Danio rerio arfip2b (Arfaptin-2b isoform X2)

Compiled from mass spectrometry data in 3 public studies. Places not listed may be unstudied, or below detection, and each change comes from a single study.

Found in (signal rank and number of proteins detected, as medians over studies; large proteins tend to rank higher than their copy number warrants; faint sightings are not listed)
- larval trunk | #3300 of 6800 (1 study)
- liver | #3100 of 5200 (1 study)
- PAC2 cells | #4400 of 6400 (1 study)